**aer (Aerotaxis receptor) in Escherichia coli**

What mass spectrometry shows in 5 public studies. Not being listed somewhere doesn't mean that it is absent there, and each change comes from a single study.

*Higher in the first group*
• periplasmic hGH production (OmpA signal peptide) vs empty vector — Escherichia coli W3110 Δrha cells carrying a rhamnose-inducible expression vector, grown in LB — 1.6-fold (n=3)

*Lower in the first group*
• 90 min outgrowth vs stationary phase (0 min) — Escherichia coli K-12 cells growing in LB — 5.2-fold (n=2)
• nitroxoline-resistant mutant M1 vs wild type — Escherichia coli ATCC 25922 grown to early stationary phase in Mueller-Hinton broth — quantified only in wild type (n=4)
• tolC ybjP double deletion vs wild type, exponential phase — Escherichia coli BW25113 cells grown in Mueller Hinton broth, exponential phase — 3.5-fold (n=3)
• tsp deletion vs wild type — Escherichia coli K-12 MG1655 cells in late stationary phase LB culture — 8.1-fold (n=3)